Human plasma small molecules (negative-ion LC-MS) from severely bleeding trauma patients sampled at the injury scene

These are blood plasma samples from adults with major traumatic bleeding, drawn by paramedics at the scene before any treatment was given. The patients were later assigned to the saline arm of a trial comparing prehospital resuscitation with thawed plasma against standard normal saline. Small polar metabolites and free fatty acids were extracted with cold organic solvent and measured by reversed-phase LC-MS in negative ion mode.

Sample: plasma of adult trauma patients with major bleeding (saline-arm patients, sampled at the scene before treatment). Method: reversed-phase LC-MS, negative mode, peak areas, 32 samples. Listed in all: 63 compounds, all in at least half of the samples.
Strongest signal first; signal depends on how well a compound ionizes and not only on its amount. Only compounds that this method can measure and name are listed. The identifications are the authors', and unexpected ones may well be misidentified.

1. Lactic acid
2. Glucose
3. Dehydroascorbic acid
4. Pyruvic acid
5. Palmitic acid
6. FA 18:1
7. Conjugated linoleic acid
8. Phosphate
9. 2-Hydroxyglutaric acid
10. Ascorbic acid
11. Stearic acid
12. Octanoic acid
13. Palmitoleic acid
14. Myristic acid
15. Rhamnose
16. Malic acid
17. gamma-Linolenic acid
18. Itaconic acid  detected in 19 of 32
19. Decanoic acid
20. Glyceraldehyde 3-phosphate
21. Arachidonic acid
22. Ribose
23. Oxaloacetic acid
24. 2-Oxoglutaric acid
25. Lauric acid
26. FA 9:0
27. 5-Deoxyribose 1-phosphate
28. Sedoheptulose 1-phosphate
29. 5,6-Dihydrothymine
30. Succinic acid
31. Mannitol
32. 2,3-Bisphosphoglyceric acid  detected in 27 of 32
33. Arabitol
34. Pyrophosphate
35. Docosahexaenoic acid
36. Hexanoic acid
37. Inosine
38. Fumaric acid
39. UDP
40. Glycerol 3-phosphate  detected in 29 of 32
41. 9-Oxononanoic acid
42. Heptanoic acid
43. Docosapentaenoic acid
44. Butyric acid
45. 6-Phosphogluconic acid
46. 4-Pyridoxic acid
47. Valeric acid
48. Thymidine
49. Sucrose  detected in 28 of 32
50. Eicosapentaenoic acid
51. Ribose 5-phosphate  detected in 23 of 32
52. LPI 18:1
53. Glucose 6-phosphate  detected in 27 of 32
54. S1P
55. Pyridoxamine 5'-phosphate  detected in 19 of 32
56. Glycerophosphoethanolamine  detected in 19 of 32
57. LPI 16:1  detected in 27 of 32
58. Nicotinamide ribotide  detected in 25 of 32
59. IMP  detected in 18 of 32
60. AMP  detected in 21 of 32
61. ADP  detected in 17 of 32
62. EPA  detected in 31 of 32
63. Guanine  detected in 20 of 32

Lactate, glucose, pyruvate and dehydroascorbate lead the list, followed by the long-chain free fatty acids palmitate and oleate. High lactate fits hypoperfusion after major blood loss. Intracellular metabolites such as glyceraldehyde 3-phosphate, 2,3-bisphosphoglycerate, IMP and ADP are low and may partly come from red cells leaking during collection.